Proteins of Yersinia pestis aggregates recovered from the proventriculus of infected Xenopsylla cheopis fleas [1-220 of 1324]

Fleas transmit plague when Yersinia pestis forms dense aggregates embedded in a gel-like matrix at the proventriculus, a valve in the flea foregut, which blocks normal blood feeding. Aggregates were picked from about 150 fleas 24 h after an infectious blood meal, pooled and analysed whole. The matrix includes material from the blood meal and the flea gut, so the sample mixes bacterial, flea and mouse proteins. The study focuses on Ymt (listed as tox), a bacterial phospholipase D known to be needed for survival in the flea midgut, and finds that it also acts in the initial aggregation step of biofilm formation.

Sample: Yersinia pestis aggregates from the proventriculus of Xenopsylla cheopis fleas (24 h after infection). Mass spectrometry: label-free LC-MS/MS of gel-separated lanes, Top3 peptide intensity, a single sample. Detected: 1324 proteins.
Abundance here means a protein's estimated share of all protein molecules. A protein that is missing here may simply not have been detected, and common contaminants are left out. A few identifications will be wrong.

| Id | Protein name | Organism | Amount (%) |
| --- | --- | --- | --- |
| ail | Attachment invasion locus protein | Yersinia pestis | 6.1 |
| NOV49357.1 | putative kynurenine aminotransferase glutamine transaminase k | Xenopsylla cheopis | 5.3 |
| NOV48474.1 | putative mitochondrial carrier protein | Xenopsylla cheopis | 5.2 |
| ompF | Outer membrane porin protein F | Yersinia pestis | 3.5 |
| ompA | Outer membrane protein A | Yersinia pestis | 3.4 |
| ompC | Outer membrane protein C, porin | Yersinia pestis | 2.4 |
| tox | Toxin | Yersinia pestis | 2 |
| tufB | Elongation factor Tu-B | Yersinia pestis | 1.5 |
| groEL | Chaperonin GroEL | Yersinia pestis | 1.1 |
| pla | Plasminogen activator | Yersinia pestis | 1 |
| NOV51649.1 | putative transcription activator mbf2 | Xenopsylla cheopis | 1 |
| NOV43796.1 | putative creatine kinase | Xenopsylla cheopis | 0.98 |
| NOV50131.1 | putative conserved secreted protein precursor | Xenopsylla cheopis | 0.96 |
| gapA | NAD-dependent glyceraldehyde-3-phosphate dehydrogenase | Yersinia pestis | 0.96 |
| atpD | ATP synthase subunit beta | Yersinia pestis | 0.94 |
| tufA | Elongation factor Tu-A | Yersinia pestis | 0.88 |
| lamB1 | Maltoporin 1 | Yersinia pestis | 0.82 |
| atpA | ATP synthase subunit alpha | Yersinia pestis | 0.81 |
| NOV51771.1 | putative hemolymph juvenile hormone binding protein | Xenopsylla cheopis | 0.75 |
| ahpC | Alkyl hydroperoxide reductase C | Yersinia pestis | 0.75 |
| fusA | Elongation factor G | Yersinia pestis | 0.75 |
| NOV51573.1 | putative triglyceride lipase-cholesterol esterase | Xenopsylla cheopis | 0.57 |
| NOV51715.1 | putative trypsin-like serine protease | Xenopsylla cheopis | 0.55 |
| NOV47752.1 | putative trypsin-like serine protease, partial | Xenopsylla cheopis | 0.55 |
| tsf | Elongation factor Ts | Yersinia pestis | 0.54 |
| psaA | pH 6 antigen | Yersinia pestis | 0.51 |
| dadA | D-amino acid dehydrogenase | Yersinia pestis | 0.49 |
| NOV51588.1 | putative trypsin-like serine protease | Xenopsylla cheopis | 0.49 |
| mdh | Malate dehydrogenase | Yersinia pestis | 0.46 |
| NOV50224.1 | putative trypsin-like serine protease | Xenopsylla cheopis | 0.45 |
| rpsD | Small ribosomal subunit protein uS4 | Yersinia pestis | 0.45 |
| malE | Maltodextrin-binding protein | Yersinia pestis | 0.44 |
| lpd | Dihydrolipoyl dehydrogenase | Yersinia pestis | 0.43 |
| tkt | Transketolase | Yersinia pestis | 0.41 |
| sucC | Succinate--CoA ligase [ADP-forming] subunit beta | Yersinia pestis | 0.41 |
| sucD | Succinyl-CoA synthetase alpha chain | Yersinia pestis | 0.4 |
| fyuA | Pesticin receptor | Yersinia pestis | 0.4 |
| NOV46095.1 | putative glyoxylate/hydroxypyruvate reduct | Xenopsylla cheopis | 0.39 |
| pcp | Putative lipoprotein | Yersinia pestis | 0.39 |
| NOV51713.1 | putative trypsin-like serine protease | Xenopsylla cheopis | 0.39 |
| secA | Protein translocase subunit SecA | Yersinia pestis | 0.38 |
| YPO0623 | Putative aminotransferase | Yersinia pestis | 0.38 |
| rplA | Large ribosomal subunit protein uL1 | Yersinia pestis | 0.38 |
| tig | Trigger factor | Yersinia pestis | 0.38 |
| lsrF | 3-hydroxy-5-phosphonooxypentane-2,4-dione thiolase | Yersinia pestis | 0.37 |
| rpoC | DNA-directed RNA polymerase subunit beta' | Yersinia pestis | 0.37 |
| fba | Fructose-bisphosphate aldolase | Yersinia pestis | 0.36 |
| pfl | Formate C-acetyltransferase | Yersinia pestis | 0.36 |
| NOV51540.1 | putative trypsin-like serine protease | Xenopsylla cheopis | 0.36 |
| aspA | Aspartate ammonia-lyase | Yersinia pestis | 0.35 |
| NOV50244.1 | putative conserved secreted protein precursor | Xenopsylla cheopis | 0.35 |
| rplB | Large ribosomal subunit protein uL2 | Yersinia pestis | 0.34 |
| aceA | Isocitrase | Yersinia pestis | 0.33 |
| rpsA | 30S ribosomal protein S1 | Yersinia pestis | 0.32 |
| sucB | 2-oxoglutarate dehydrogenase complex component E2 | Yersinia pestis | 0.32 |
| NOV51577.1 | putative trypsin-like serine protease | Xenopsylla cheopis | 0.31 |
| lsrB | Autoinducer 2-binding protein LsrB | Yersinia pestis | 0.3 |
| atpF | ATP synthase subunit b | Yersinia pestis | 0.3 |
| lpp | Major outer membrane lipoprotein Lpp | Yersinia pestis | 0.29 |
| gltA | Citrate synthase | Yersinia pestis | 0.28 |
| rpsC | Small ribosomal subunit protein uS3 | Yersinia pestis | 0.27 |
| NOV51879.1 | putative trypsin-like serine protease | Xenopsylla cheopis | 0.27 |
| excC | Peptidoglycan-associated lipoprotein Pal | Yersinia pestis | 0.27 |
| atpG | ATP synthase gamma chain | Yersinia pestis | 0.27 |
| YPO2975 | Putative aminotransferase | Yersinia pestis | 0.26 |
| cysK | Cysteine synthase | Yersinia pestis | 0.26 |
| glnH | Putative amino acid-binding protein | Yersinia pestis | 0.25 |
| rpoA | DNA-directed RNA polymerase subunit alpha | Yersinia pestis | 0.25 |
| cspC | Cold shock protein | Yersinia pestis | 0.25 |
| pgk | Phosphoglycerate kinase | Yersinia pestis | 0.25 |
| YPO1635 | Putative lipoprotein | Yersinia pestis | 0.25 |
| ompW | Putative exported protein | Yersinia pestis | 0.25 |
| sdhA | Succinate dehydrogenase flavoprotein subunit | Yersinia pestis | 0.25 |
| hasF | ABC-transporter outer membrane component | Yersinia pestis | 0.25 |
| YPO2155 | Putative exported protein | Yersinia pestis | 0.24 |
| sucA | Oxoglutarate dehydrogenase (succinyl-transferring) | Yersinia pestis | 0.24 |
| rpsE | Small ribosomal subunit protein uS5 | Yersinia pestis | 0.23 |
| b4154 | Fumarate reductase flavoprotein subunit | Yersinia pestis | 0.23 |
| terD | Tellurium resistance protein | Yersinia pestis | 0.22 |
| rplE | Large ribosomal subunit protein uL5 | Yersinia pestis | 0.22 |
| bamA | Outer membrane protein assembly factor BamA | Yersinia pestis | 0.22 |
| cyoA | Ubiquinol oxidase subunit 2 | Yersinia pestis | 0.22 |
| fumC | Fumarate hydratase class II | Yersinia pestis | 0.22 |
| NOV50205.1 | protein disulfide-isomerase a3 | Xenopsylla cheopis | 0.22 |
| NOV48793.1 | putative puromycin-sensitive aminopeptidase, partial | Xenopsylla cheopis | 0.21 |
| NOV49062.1 | putative hemolymph juvenile hormone binding protein, partial | Xenopsylla cheopis | 0.21 |
| cydA | Cytochrome D ubiquinol oxidase subunit I | Yersinia pestis | 0.21 |
| NOV51576.1 | putative trypsin-like serine protease | Xenopsylla cheopis | 0.21 |
| pckA | Phosphoenolpyruvate carboxykinase (ATP) | Yersinia pestis | 0.21 |
| rpsB | Small ribosomal subunit protein uS2 | Yersinia pestis | 0.21 |
| pnp | Polyribonucleotide nucleotidyltransferase | Yersinia pestis | 0.21 |
| gnd | 6-phosphogluconate dehydrogenase, decarboxylating | Yersinia pestis | 0.2 |
| tpiA | Triosephosphate isomerase | Yersinia pestis | 0.2 |
| glyA | Serine hydroxymethyltransferase | Yersinia pestis | 0.2 |
| dapD | 2,3,4,5-tetrahydropyridine-2,6-dicarboxylate N-succinyltransferase | Yersinia pestis | 0.19 |
| ureC | Urease subunit alpha | Yersinia pestis | 0.19 |
| rplQ | Large ribosomal subunit protein bL17 | Yersinia pestis | 0.19 |
| rplT | Large ribosomal subunit protein bL20 | Yersinia pestis | 0.19 |
| metQ | D-methionine-binding lipoprotein MetQ | Yersinia pestis | 0.19 |
| rpoB | DNA-directed RNA polymerase subunit beta | Yersinia pestis | 0.19 |
| rpsR | Small ribosomal subunit protein bS18 | Yersinia pestis | 0.18 |
| NOV46894.1 | putative myosin class i heavy chain | Xenopsylla cheopis | 0.18 |
| eno | Enolase | Yersinia pestis | 0.18 |
| NOV47939.1 | putative tubulin/ftsz family | Xenopsylla cheopis | 0.18 |
| rpsK | Small ribosomal subunit protein uS11 | Yersinia pestis | 0.18 |
| tpx | Thiol peroxidase | Yersinia pestis | 0.18 |
| tal | Transaldolase | Yersinia pestis | 0.18 |
| YPO0819 | Putative carbonic anhydrase | Yersinia pestis | 0.18 |
| NOV47927.1 | putative elongation factor 1-alpha 2 | Xenopsylla cheopis | 0.17 |
| hflA | Protein HflK | Yersinia pestis | 0.17 |
| rpsM | Small ribosomal subunit protein uS13 | Yersinia pestis | 0.17 |
| icd | Isocitrate dehydrogenase (NADP(+)) | Yersinia pestis | 0.17 |
| NOV51450.1 | putative carbon-nitrogen hydrolase | Xenopsylla cheopis | 0.17 |
| aceE | Pyruvate dehydrogenase E1 component | Yersinia pestis | 0.17 |
| YPO0919 | Putative membrane protein | Yersinia pestis | 0.16 |
| NOV48033.1 | putative f0f1-type atp synthase alpha subunit | Xenopsylla cheopis | 0.16 |
| aceF | Dihydrolipoamide acetyltransferase component of pyruvate dehydrogenase complex | Yersinia pestis | 0.16 |
| pog | Putative stringent starvation protein A | Yersinia pestis | 0.16 |
| NOV47906.1 | putative f0f1-type atp synthase beta subunit, partial | Xenopsylla cheopis | 0.16 |
| NOV51884.1 | putative actin | Xenopsylla cheopis | 0.16 |
| rpsT | Small ribosomal subunit protein bS20 | Yersinia pestis | 0.16 |
| rpsI | Small ribosomal subunit protein uS9 | Yersinia pestis | 0.16 |
| sodA | Superoxide dismutase | Yersinia pestis | 0.16 |
| terE | Tellurium resistance protein | Yersinia pestis | 0.16 |
| NOV48729.1 | putative serpin, partial | Xenopsylla cheopis | 0.16 |
| nuoF | NADH-quinone oxidoreductase subunit F | Yersinia pestis | 0.15 |
| rpsL | Small ribosomal subunit protein uS12 | Yersinia pestis | 0.15 |
| acrA | Multidrug efflux protein | Yersinia pestis | 0.15 |
| galE | UDP-glucose 4-epimerase | Yersinia pestis | 0.15 |
| rpsG | Small ribosomal subunit protein uS7 | Yersinia pestis | 0.15 |
| hmsH | Haemin storage system, HmsH protein | Yersinia pestis | 0.15 |
| YPO2262 | Putative exported protein | Yersinia pestis | 0.15 |
| sdhB | Succinate dehydrogenase iron-sulfur protein | Yersinia pestis | 0.15 |
| kbl | 2-amino-3-ketobutyrate coenzyme A ligase | Yersinia pestis | 0.15 |
| NOV51568.1 | putative puromycin-sensitive aminopeptidase | Xenopsylla cheopis | 0.15 |
| fadL | Long-chain fatty acid transport protein | Yersinia pestis | 0.15 |
| NOV51714.1 | putative acid sphingomyelinase and phm5 phosphate metabolism protein | Xenopsylla cheopis | 0.14 |
| gpmA | 2,3-bisphosphoglycerate-dependent phosphoglycerate mutase | Yersinia pestis | 0.14 |
| adhE | Aldehyde-alcohol dehydrogenase | Yersinia pestis | 0.14 |
| rpmB | Large ribosomal subunit protein bL28 | Yersinia pestis | 0.14 |
| yajC | Sec translocon accessory complex subunit YajC | Yersinia pestis | 0.14 |
| YPO1857 | NAD(P)H dehydrogenase (quinone) | Yersinia pestis | 0.14 |
| NOV50971.1 | putative trypsin-like serine protease | Xenopsylla cheopis | 0.14 |
| acrB | Efflux pump membrane transporter | Yersinia pestis | 0.14 |
| rplP | Large ribosomal subunit protein uL16 | Yersinia pestis | 0.14 |
| omp4 | Putative outer membrane protein | Yersinia pestis | 0.14 |
| NOV50640.1 | putative vitellogenin-like protein | Xenopsylla cheopis | 0.14 |
| fkpA | Peptidylprolyl isomerase | Yersinia pestis | 0.13 |
| NOV48780.1 | putative sodium/potassium-transporting atpase subunit alpha isoform x5, partial | Xenopsylla cheopis | 0.13 |
| NOV51853.1 | putative peptidase m14 carboxypeptidase subfamily protein | Xenopsylla cheopis | 0.13 |
| glpD | Aerobic glycerol-3-phosphate dehydrogenase (Partial) | Yersinia pestis | 0.13 |
| rplR | Large ribosomal subunit protein uL18 | Yersinia pestis | 0.13 |
| aceB | Malate synthase | Yersinia pestis | 0.13 |
| glmS | Glutamine--fructose-6-phosphate aminotransferase [isomerizing] | Yersinia pestis | 0.12 |
| bamB | Outer membrane protein assembly factor BamB | Yersinia pestis | 0.12 |
| atpB | ATP synthase subunit a | Yersinia pestis | 0.12 |
| rpsH | Small ribosomal subunit protein uS8 | Yersinia pestis | 0.12 |
| b4153 | Fumarate reductase iron-sulfur protein | Yersinia pestis | 0.12 |
| acs | Acetyl-coenzyme A synthetase | Yersinia pestis | 0.12 |
| aspC | Aspartate aminotransferase | Yersinia pestis | 0.12 |
| b0867 | Probable N-acetylmuramoyl-L-alanine amidase | Yersinia pestis | 0.12 |
| rplN | Large ribosomal subunit protein uL14 | Yersinia pestis | 0.12 |
| tolB | Tol-Pal system protein TolB | Yersinia pestis | 0.12 |
| NOV51709.1 | putative trypsin-like serine protease | Xenopsylla cheopis | 0.12 |
| katA | Catalase | Yersinia pestis | 0.12 |
| rplM | Large ribosomal subunit protein uL13 | Yersinia pestis | 0.12 |
| acnB | Aconitate hydratase B | Yersinia pestis | 0.11 |
| rplS | Large ribosomal subunit protein bL19 | Yersinia pestis | 0.11 |
| ppiD | Peptidyl-prolyl cis-trans isomerase D | Yersinia pestis | 0.11 |
| rplF | Large ribosomal subunit protein uL6 | Yersinia pestis | 0.11 |
| hmsF | Haemin storage system, HmsF protein | Yersinia pestis | 0.11 |
| NOV51848.1 | putative trypsin-like serine protease | Xenopsylla cheopis | 0.11 |
| aspS | Aspartate--tRNA ligase | Yersinia pestis | 0.11 |
| arnA | Bifunctional polymyxin resistance protein ArnA | Yersinia pestis | 0.11 |
| udp | Uridine phosphorylase | Yersinia pestis | 0.11 |
| nqrA | Na(+)-translocating NADH-quinone reductase subunit A | Yersinia pestis | 0.11 |
| ptr | Pitrilysin | Yersinia pestis | 0.11 |
| fadB | Fatty acid oxidation complex subunit alpha | Yersinia pestis | 0.11 |
| fadA | 3-ketoacyl-CoA thiolase | Yersinia pestis | 0.11 |
| guaB | Inosine-5'-monophosphate dehydrogenase | Yersinia pestis | 0.1 |
| pgi | Glucose-6-phosphate isomerase | Yersinia pestis | 0.1 |
| atpH | ATP synthase subunit delta | Yersinia pestis | 0.1 |
| rplJ | Large ribosomal subunit protein uL10 | Yersinia pestis | 0.1 |
| NOV49519.1 | putative catalase | Xenopsylla cheopis | 0.099 |
| hldD | ADP-L-glycero-D-manno-heptose-6-epimerase | Yersinia pestis | 0.098 |
| NOV44670.1 | putative h+/oligopeptide symporter | Xenopsylla cheopis | 0.098 |
| mglB | D-galactose-binding periplasmic protein | Yersinia pestis | 0.095 |
| rpsU | Small ribosomal subunit protein bS21 | Yersinia pestis | 0.095 |
| sodB | Superoxide dismutase | Yersinia pestis | 0.094 |
| metK | S-adenosylmethionine synthase | Yersinia pestis | 0.094 |
| YPO2463 | Type I-F CRISPR-associated protein Csy3 | Yersinia pestis | 0.093 |
| NOV47739.1 | putative uricase urate oxidase, partial | Xenopsylla cheopis | 0.093 |
| NOV51900.1 | putative venom dipeptidyl peptidase 4 isoform x2 | Xenopsylla cheopis | 0.092 |
| cyoB | Cytochrome bo(3) ubiquinol oxidase subunit 1 | Yersinia pestis | 0.092 |
| gcvP | Glycine dehydrogenase (decarboxylating) | Yersinia pestis | 0.09 |
| gcvT | Aminomethyltransferase | Yersinia pestis | 0.089 |
| NOV46230.1 | putative voltage-dependent anion-selective channel isoform x1, partial | Xenopsylla cheopis | 0.088 |
| crr | PTS system, glucose-specific IIA component | Yersinia pestis | 0.087 |
| hfq | RNA-binding protein Hfq | Yersinia pestis | 0.087 |
| rpsF | Small ribosomal subunit protein bS6 | Yersinia pestis | 0.086 |
| NOV45387.1 | putative glutathione s-transferase-like isoform x2, partial | Xenopsylla cheopis | 0.085 |
| fabB | 3-oxoacyl-[acyl-carrier-protein] synthase I | Yersinia pestis | 0.085 |
| NOV50896.1 | putative ceramidase | Xenopsylla cheopis | 0.085 |
| glnA | Glutamine synthetase | Yersinia pestis | 0.085 |
| NOV51595.1 | putative trypsin-like serine protease | Xenopsylla cheopis | 0.084 |
| rplO | Large ribosomal subunit protein uL15 | Yersinia pestis | 0.083 |
| fumA | Fumarate hydratase class I | Yersinia pestis | 0.083 |
| serS | Serine--tRNA ligase | Yersinia pestis | 0.082 |
| NOV51752.1 | putative trypsin-like serine protease | Xenopsylla cheopis | 0.082 |
| putP | Sodium/proline symporter | Yersinia pestis | 0.081 |
| yidC | Membrane protein insertase YidC | Yersinia pestis | 0.08 |
| NOV49053.1 | putative multifunctional chaperone 14-3-3 family | Xenopsylla cheopis | 0.08 |
| YPO0682 | Biopolymer transport protein ExbB | Yersinia pestis | 0.08 |
| fadE | Acyl-coenzyme A dehydrogenase | Yersinia pestis | 0.08 |
| rplD | Large ribosomal subunit protein uL4 | Yersinia pestis | 0.08 |
| rpsS | Small ribosomal subunit protein uS19 | Yersinia pestis | 0.079 |
| NOV51617.1 | putative serine carboxypeptidase | Xenopsylla cheopis | 0.079 |
| NOV48486.1 | putative glutathione s-transferase | Xenopsylla cheopis | 0.079 |
| NOV46944.1 | putative thymus-specific serine protease-like protein, partial | Xenopsylla cheopis | 0.079 |
| purA | Adenylosuccinate synthetase | Yersinia pestis | 0.078 |

Y. pestis outer membrane proteins (Ail, OmpF, OmpA, OmpC) are among the most abundant, with Ymt, Pla and the pH 6 antigen also prominent. Flea proteins such as a kynurenine aminotransferase, a mitochondrial carrier protein and several trypsin-like serine proteases are co-purified with the aggregates.